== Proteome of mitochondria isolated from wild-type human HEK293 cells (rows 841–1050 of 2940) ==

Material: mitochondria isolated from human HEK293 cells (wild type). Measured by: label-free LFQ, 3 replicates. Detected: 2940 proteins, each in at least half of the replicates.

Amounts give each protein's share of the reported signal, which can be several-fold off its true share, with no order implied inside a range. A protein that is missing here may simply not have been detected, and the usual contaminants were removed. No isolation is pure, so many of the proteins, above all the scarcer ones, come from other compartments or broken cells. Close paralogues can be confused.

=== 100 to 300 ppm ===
Short-chain specific acyl-CoA dehydrogenase, mitochondrial (ACADS): usual location: mitochondrion; Long-chain-fatty-acid--CoA ligase 1 (ACSL1): usual location: mitochondrion and peroxisome; Fatty acid CoA ligase Acsl3 (ACSL3): usual location: mitochondrion and peroxisome; A-kinase anchor protein 12 (AKAP12): usual location: cytoplasm and cell cortex; CD166 antigen (ALCAM): usual location: cell membrane and cell projection; THO complex subunit 4 (ALYREF): usual location: nucleus and cytoplasm; AP-2 complex subunit alpha-1 (AP2A1): usual location: cell membrane and membrane; Armadillo repeat-containing protein 1 (ARMC1): usual location: cytoplasm and mitochondrion.
Armadillo repeat-containing protein 10 (ARMC10): usual location: endoplasmic reticulum and mitochondrion; Bifunctional purine biosynthesis protein ATIC (ATIC): usual location: cytoplasm and cytosol; ATP synthase subunit epsilon-like protein, mitochondrial (ATP5F1EP2/ATP5F1E): usual location: mitochondrion; Beta-2-microglobulin (B2M): usual location: secreted and cell surface; Apoptosis regulator BAX (BAX): usual location: mitochondrion and cytoplasm; UPF0598 protein C8orf82 (C8orf82); Calcyclin-binding protein (CACYBP): usual location: nucleus and cytoplasm; F-actin-capping protein subunit alpha-1 (CAPZA1): usual location: cytoplasm and cytoskeleton.
F-actin-capping protein subunit beta (CAPZB): usual location: cytoplasm and cytoskeleton; Peripheral plasma membrane protein CASK (CASK): usual location: nucleus and cytoplasm; Catalase (CAT): usual location: peroxisome; CD63 antigen (CD63): usual location: cell membrane and lysosome; Small ribosomal subunit protein mS37 (CHCHD1): usual location: mitochondrion and nucleus; Chromodomain-helicase-DNA-binding protein 4 (CHD4): usual location: nucleus and cytoplasm; Cytochrome c oxidase assembly factor 1 homolog (COA1): usual location: mitochondrion; Cytochrome c oxidase assembly protein COX11, mitochondrial (COX11): usual location: mitochondrion.
Catenin beta-1 (CTNNB1): usual location: cytoplasm and nucleus; Nucleolar RNA helicase 2 (DDX21): usual location: nucleus and nucleolus; Probable ATP-dependent RNA helicase DDX5 (DDX5): usual location: nucleus and nucleolus; Dihydropyrimidinase-related protein 2 (DPYSL2): usual location: cytoplasm and cytosol; Deoxyuridine 5'-triphosphate nucleotidohydrolase, mitochondrial (DUT): usual location: nucleus and mitochondrion; 3-beta-hydroxysteroid-Delta(8),Delta(7)-isomerase (EBP): usual location: endoplasmic reticulum and nucleus; Ethylmalonyl-CoA decarboxylase (ECHDC1): usual location: cytoplasm and cytosol; Elongation factor 1-delta (EEF1D): usual location: nucleus.
Eukaryotic translation initiation factor 4 gamma 1 (EIF4G1): usual location: cytoplasm and nucleus; Emerin (EMD): usual location: nucleus; Protein 4.1 (EPB41): usual location: cytoplasm and cytoskeleton; Erlin-2 (ERLIN2): usual location: endoplasmic reticulum; ERO1-like protein alpha (ERO1A): usual location: endoplasmic reticulum and Golgi; Endoplasmic reticulum resident protein 29 (ERP29): usual location: endoplasmic reticulum and melanosome; Persulfide dioxygenase ETHE1, mitochondrial (ETHE1): usual location: cytoplasm and nucleus; Peptidyl-prolyl cis-trans isomerase FKBP3 (FKBP3): usual location: nucleus.
FAD synthase (FLAD1): usual location: mitochondrion and cytoplasm; Flotillin-1 (FLOT1): usual location: cell membrane and endosome; Protein FMC1 homolog (FMC1/LUC7L2): usual location: mitochondrion; 2-amino-3-ketobutyrate coenzyme A ligase, mitochondrial (GCAT): usual location: mitochondrion and nucleus; FAD-linked sulfhydryl oxidase ALR (GFER): usual location: mitochondrion and cytoplasm; Glycerol kinase 2 (GK2): usual location: mitochondrion and cytoplasm; Beta-galactosidase (GLB1): usual location: lysosome and cytoplasm; Golgi apparatus protein 1 (GLG1): usual location: Golgi and cytoplasm.
Guanine nucleotide-binding protein G(i) subunit alpha-2 (GNAI2): usual location: cytoplasm and cytoskeleton; Golgin subfamily B member 1 (GOLGB1): usual location: Golgi; Glutathione peroxidase 1 (GPX1): usual location: cytoplasm and mitochondrion; Glyoxylate reductase/hydroxypyruvate reductase (GRHPR); General transcription factor II-I (GTF2I): usual location: cytoplasm and nucleus; Translation factor GUF1, mitochondrial (GUF1): usual location: mitochondrion; Guanylate kinase (GUK1): usual location: photoreceptor inner segment and cytoplasm; Very-long-chain (3R)-3-hydroxyacyl-CoA dehydratase 3 (HACD3): usual location: endoplasmic reticulum.
Haloacid dehalogenase-like hydrolase domain-containing protein 3 (HDHD3); Heme-binding protein 1 (HEBP1): usual location: cytoplasm; Adenosine 5'-monophosphoramidase HINT1 (HINT1): usual location: cytoplasm and nucleus; Signal peptide peptidase (HM13): usual location: endoplasmic reticulum and membrane; Heterogeneous nuclear ribonucleoprotein A0 (HNRNPA0): usual location: nucleus; Heterogeneous nuclear ribonucleoprotein D-like (HNRNPDL): usual location: nucleus and cytoplasm; Heterogeneous nuclear ribonucleoprotein R (HNRNPR): usual location: nucleus and microsome; Hypoxanthine-guanine phosphoribosyltransferase (HPRT1): usual location: cytoplasm.
Iron-sulfur cluster co-chaperone protein HscB (HSCB): usual location: cytoplasm and mitochondrion; Very-long-chain 3-oxoacyl-CoA reductase (HSD17B12): usual location: endoplasmic reticulum; (3R)-3-hydroxyacyl-CoA dehydrogenase (HSD17B8): usual location: mitochondrion; Heat shock 70 kDa protein 4 (HSPA4): usual location: cytoplasm; Insulin-like growth factor 2 mRNA-binding protein 1 (IGF2BP1): usual location: nucleus and cytoplasm; KH domain-containing, RNA-binding, signal transduction-associated protein 1 (KHDRBS1): usual location: nucleus and cytoplasm; Importin subunit alpha-1 (KPNA2): usual location: cytoplasm and nucleus; Kynurenine--oxoglutarate transaminase 3 (KYAT3).
Serine beta-lactamase-like protein LACTB, mitochondrial (LACTB): usual location: mitochondrion; Laminin subunit gamma-1 (LAMC1): usual location: secreted and extracellular space; Ragulator complex protein LAMTOR1 (LAMTOR1): usual location: lysosome and late endosome membrane; Ragulator complex protein LAMTOR5 (LAMTOR5): usual location: lysosome and cytoplasm; Prelamin-A/C (LMNA): usual location: nucleus and nucleoplasm; Lanosterol synthase (LSS): usual location: endoplasmic reticulum; Microtubule-actin cross-linking factor 1, isoforms 1/2/3/4/5 (MACF1): usual location: cytoplasm and cytoskeleton; Mitochondrial assembly of ribosomal large subunit protein 1 (MALSU1): usual location: mitochondrion.
Amine oxidase [flavin-containing] A (MAOA): usual location: mitochondrion; Malate dehydrogenase, cytoplasmic (MDH1): usual location: cytoplasm and cytosol; Enoyl-[acyl-carrier-protein] reductase, mitochondrial (MECR): usual location: mitochondrion and cytoplasm; Mitochondrial pyruvate carrier 2 (MPC2): usual location: mitochondrion; Large ribosomal subunit protein uL18m (MRPL18): usual location: mitochondrion; Large ribosomal subunit protein bL20m (MRPL20): usual location: mitochondrion; Large ribosomal subunit protein bL35m (MRPL35): usual location: mitochondrion; Large ribosomal subunit protein mL51 (MRPL51): usual location: mitochondrion.
Small ribosomal subunit protein bS18m (MRPS18C): usual location: mitochondrion; Magnesium transporter MRS2 homolog, mitochondrial (MRS2): usual location: mitochondrion; Methionine-R-sulfoxide reductase B2, mitochondrial (MSRB2): usual location: mitochondrion; Mitochondrial amidoxime reducing component 2 (MTARC2): usual location: mitochondrion and peroxisome; Protein LYRIC (MTDH): usual location: endoplasmic reticulum and nucleus; Mitochondrial ribosome-associated GTPase 1 (MTG1): usual location: mitochondrion; Unconventional myosin-Ib (MYO1B); Unconventional myosin-Ic (MYO1C): usual location: cytoplasm and nucleus.
Unconventional myosin-Id (MYO1D): usual location: cytoplasm and perikaryon; Nicotinamide phosphoribosyltransferase (NAMPT): usual location: nucleus and cytoplasm; Nucleolin (NCL): usual location: nucleus and nucleolus; NADH dehydrogenase [ubiquinone] 1 alpha subcomplex subunit 11 (NDUFA11): usual location: mitochondrion; NADH dehydrogenase [ubiquinone] 1 subunit C1, mitochondrial (NDUFC1): usual location: mitochondrion; NLR family member X1 (NLRX1): usual location: mitochondrion; 5-cytosine rRNA methyltransferase NSUN4 (NSUN4): usual location: mitochondrion; 5'-nucleotidase domain-containing protein 3 (NT5DC3).
Cancer-related nucleoside-triphosphatase (NTPCR); Nuclear migration protein nudC (NUDC): usual location: cytoplasm and cytoskeleton; ADP-ribose pyrophosphatase, mitochondrial (NUDT9): usual location: mitochondrion; Nuclear pore complex protein Nup155 (NUP155): usual location: nucleus and nuclear pore complex; Nuclear pore complex protein Nup93 (NUP93): usual location: nucleus and nuclear pore complex; Proliferating cell nuclear antigen (PCNA): usual location: nucleus; Programmed cell death protein 5 (PDCD5); Peptide deformylase, mitochondrial (PDF): usual location: mitochondrion.
[Pyruvate dehydrogenase (acetyl-transferring)] kinase isozyme 2, mitochondrial (PDK2): usual location: mitochondrion; PDZ and LIM domain protein 1 (PDLIM1): usual location: cytoplasm and cytoskeleton; Pyruvate dehydrogenase phosphatase regulatory subunit, mitochondrial (PDPR): usual location: mitochondrion; All trans-polyprenyl-diphosphate synthase PDSS2 (PDSS2): usual location: mitochondrion; ATP-dependent 6-phosphofructokinase, platelet type (PFKP): usual location: cytoplasm; Phosphatidylserine decarboxylase proenzyme, mitochondrial (PISD): usual location: mitochondrion and cytoplasm; Putative phospholipase B-like 2 (PLBD2): usual location: lysosome; 5'-3' exonuclease PLD3 (PLD3): usual location: endoplasmic reticulum and lysosome.
NADPH--cytochrome P450 reductase (POR): usual location: endoplasmic reticulum; Serine/threonine-protein phosphatase 2A catalytic subunit alpha isoform (PPP2CA/PPP2CB): usual location: cytoplasm and nucleus; Lysosomal Pro-X carboxypeptidase (PRCP): usual location: lysosome; Prolyl endopeptidase-like (PREPL): usual location: cytoplasm and cytosol; PC4 and SFRS1-interacting protein (PSIP1): usual location: nucleus; Inactive tyrosine-protein kinase 7 (PTK7): usual location: membrane and cell junction; Peptidyl-tRNA hydrolase 2, mitochondrial (PTRH2): usual location: mitochondrion; Ras-related protein Rab-14 (RAB14): usual location: recycling endosome and early endosome membrane.
Ras-related protein Rab-21 (RAB21): usual location: endoplasmic reticulum and Golgi; Ras-related protein Rab-2A (RAB2A): usual location: endoplasmic reticulum and melanosome; DNA repair protein RAD50 (RAD50): usual location: nucleus and chromosome; mRNA export factor RAE1 (RAE1): usual location: cytoplasm and nucleus; Ran GTPase-activating protein 1 (RANGAP1): usual location: cytoplasm and nucleus; Histone-binding protein RBBP7 (RBBP7): usual location: nucleus; RNA-binding motif protein, X chromosome (RBMX/RBMXL1): usual location: nucleus; Protein RCC2 (RCC2): usual location: nucleus and nucleolus.
Reticulocalbin-2 (RCN2): usual location: endoplasmic reticulum; Retinol dehydrogenase 13 (RDH13): usual location: mitochondrion; Radixin (RDX): usual location: cell membrane and cytoplasm; Reactive oxygen species modulator 1 (ROMO1): usual location: mitochondrion; Large ribosomal subunit protein uL16 (RPL10): usual location: cytoplasm; Large ribosomal subunit protein uL5 (RPL11): usual location: nucleus and nucleolus; Large ribosomal subunit protein eL13 (RPL13): usual location: cytoplasm; Large ribosomal subunit protein eL15 (RPL15): usual location: cytoplasm.
Large ribosomal subunit protein eL18 (RPL18): usual location: cytoplasm and cytosol; Large ribosomal subunit protein eL19 (RPL19): usual location: cytoplasm; Large ribosomal subunit protein eL24 (RPL24): usual location: cytoplasm; Large ribosomal subunit protein uL15 (RPL27A): usual location: cytoplasm; Large ribosomal subunit protein uL6 (RPL9): usual location: cytoplasm; Large ribosomal subunit protein P1 (RPLP1); Small ribosomal subunit protein eS10 (RPS10/RPS10P5): usual location: cytoplasm and nucleus; Small ribosomal subunit protein uS15 (RPS13): usual location: cytoplasm and nucleus.
Small ribosomal subunit protein uS11 (RPS14): usual location: cytoplasm and nucleus; Small ribosomal subunit protein eS17 (RPS17): usual location: cytoplasm and nucleus; Small ribosomal subunit protein uS13 (RPS18): usual location: cytoplasm; Small ribosomal subunit protein eS27 (RPS27): usual location: cytoplasm and nucleus; Small ribosomal subunit protein uS7 (RPS5): usual location: cytoplasm and nucleus; Mitochondrial mRNA pseudouridine synthase RPUSD3 (RPUSD3): usual location: mitochondrion; Protein S100-A10 (S100A10); Protein scribble homolog (SCRIB): usual location: cell membrane and cell junction.
Syntenin-1 (SDCBP): usual location: cell junction and focal adhesion; Succinate dehydrogenase assembly factor 3, mitochondrial (SDHAF3): usual location: mitochondrion; Translocation protein SEC63 homolog (SEC63): usual location: endoplasmic reticulum; Septin-7 (SEPTIN7): usual location: cytoplasm and chromosome; Sideroflexin-2 (SFXN2): usual location: mitochondrion; Solute carrier family 12 member 2 (SLC12A2): usual location: basolateral cell membrane; Mitochondrial thiamine pyrophosphate carrier (SLC25A19): usual location: mitochondrion; Proton-coupled zinc antiporter SLC30A9, mitochondrial (SLC30A9): usual location: mitochondrion and nucleus.
Structural maintenance of chromosomes protein 1A (SMC1A): usual location: nucleus and chromosome; Synaptosomal-associated protein 23 (SNAP23): usual location: cell membrane and synapse; Mitochondrial inner membrane m-AAA protease component paraplegin (SPG7): usual location: mitochondrion; Stress-induced-phosphoprotein 1 (STIP1): usual location: cytoplasm and nucleus; Stathmin (STMN1): usual location: cytoplasm and cytoskeleton; Dolichyl-diphosphooligosaccharide--protein glycosyltransferase subunit STT3A (STT3A): usual location: endoplasmic reticulum; E3 ubiquitin-protein ligase CHIP (STUB1): usual location: cytoplasm and nucleus; Activated RNA polymerase II transcriptional coactivator p15 (SUB1): usual location: nucleus.
Surfeit locus protein 1 (SURF1): usual location: mitochondrion; Threonine--tRNA ligase 1, cytoplasmic (TARS1): usual location: cytoplasm; Transcription elongation factor, mitochondrial (TEFM): usual location: mitochondrion; Dimethyladenosine transferase 1, mitochondrial (TFB1M): usual location: mitochondrion; Dimethyladenosine transferase 2, mitochondrial (TFB2M): usual location: mitochondrion; Transferrin receptor protein 1 (TFRC): usual location: cell membrane and melanosome; Mitochondrial import inner membrane translocase subunit Tim17-A (TIMM17A): usual location: mitochondrion; Mitochondrial import inner membrane translocase subunit Tim21 (TIMM21): usual location: mitochondrion.
Transmembrane protein 126A (TMEM126A): usual location: mitochondrion; Thioredoxin-related transmembrane protein 1 (TMX1): usual location: endoplasmic reticulum and mitochondrion; DNA topoisomerase 1 (TOP1): usual location: nucleus and nucleolus; Transcription intermediary factor 1-beta (TRIM28): usual location: nucleus; Tetraspanin-3 (TSPAN3): usual location: membrane; Ubiquinol-cytochrome c reductase complex assembly factor 6 (UQCC6): usual location: mitochondrion; Vinculin (VCL): usual location: cell membrane and cell junction; Intermembrane lipid transfer protein VPS13A (VPS13A): usual location: mitochondrion and endoplasmic reticulum.
X-ray repair cross-complementing protein 5 (XRCC5): usual location: nucleus and nucleolus; Y-box-binding protein 1 (YBX1): usual location: cytoplasm and nucleus; 14-3-3 protein theta (YWHAQ): usual location: cytoplasm; CAAX prenyl protease 1 homolog (ZMPSTE24): usual location: endoplasmic reticulum and nucleus.

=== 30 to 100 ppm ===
Lysophosphatidic acid phosphatase type 6 (ACP6): usual location: mitochondrion; BolA-like protein 3 (BOLA3): usual location: mitochondrion; Cadherin-2 (CDH2): usual location: cell membrane and sarcolemma; DnaJ homolog subfamily B member 11 (DNAJB11): usual location: endoplasmic reticulum; DNA (cytosine-5)-methyltransferase 1 (DNMT1): usual location: nucleus; Far upstream element-binding protein 3 (FUBP3): usual location: nucleus; GrpE protein homolog 2, mitochondrial (GRPEL2): usual location: mitochondrion; Laminin subunit beta-1 (LAMB1): usual location: secreted and extracellular space; Large ribosomal subunit protein uL22m (MRPL22): usual location: mitochondrion; Large ribosomal subunit protein mL52 (MRPL52): usual location: mitochondrion; Oxysterol-binding protein-related protein 8 (OSBPL8): usual location: endoplasmic reticulum and nucleus; Plakophilin-2 (PKP2): usual location: nucleus and cell junction; Plasminogen receptor (KT) (PLGRKT): usual location: cell membrane; FACT complex subunit SPT16 (SUPT16H): usual location: nucleus and chromosome.